ARPC5 (Actin-related protein 2/3 complex subunit 5), Chlorocebus sabaeus

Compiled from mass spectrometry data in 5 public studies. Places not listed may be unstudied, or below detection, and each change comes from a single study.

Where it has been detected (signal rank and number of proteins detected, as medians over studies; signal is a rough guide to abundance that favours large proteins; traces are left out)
• Vero E6 cells — #560 of 5100 (2 studies, 110 to 1000)
• Vero E6 cells (Chlorocebus sabaeus with Severe acute respiratory syndrome coronavirus 2) — #940 of 4300 (4 studies, 130 to 1300)
• COS-7 cells — #1400 of 7900 (1 study)